## DIP2B (Disco interacting B), Bos taurus

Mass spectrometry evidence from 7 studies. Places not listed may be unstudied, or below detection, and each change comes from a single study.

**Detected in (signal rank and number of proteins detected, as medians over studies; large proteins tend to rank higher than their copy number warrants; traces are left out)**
- arcuate nucleus — no. 1300 of 4300 (1 study)
- MDBK cells — no. 2000 of 3100 (1 study)
- MDBK cells (Bos taurus with Caprine alphaherpesvirus 1) — no. 2100 of 3100 (1 study)
- testis — no. 2500 of 4400 (1 study)
- kidney — no. 3200 of 5200 (1 study)
- myoblasts — no. 3300 of 4800 (1 study)

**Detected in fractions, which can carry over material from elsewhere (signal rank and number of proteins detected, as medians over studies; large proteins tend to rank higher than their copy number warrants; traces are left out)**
- BL20 cells, extracellular vesicles (Bos taurus with Theileria annulata) — no. 150 of 810 (1 study)
- seminal plasma, extracellular vesicles — no. 480 of 1800 (1 study)